Plasmodium falciparum PF3D7_1332500 – SAM-dependent RNA methyltransferase, putative

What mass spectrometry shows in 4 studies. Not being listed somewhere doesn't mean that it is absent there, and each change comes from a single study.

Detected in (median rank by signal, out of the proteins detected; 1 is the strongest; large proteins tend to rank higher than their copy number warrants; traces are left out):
• asexual blood stage (Plasmodium falciparum with Homo sapiens)	#1200 of 5900 (1 study)
• cultured cells (Plasmodium falciparum with Homo sapiens)	#1200 of 2600 (1 study)
• cultured cells	#1900 of 3500 (1 study)
• gametocytes	#2600 of 4300 (1 study)

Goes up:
• Plasmodium falciparum IGP2 gametocytes in cultured human red blood cells; DPL deletion vs wild type, day 12: 1.6-fold (n=4)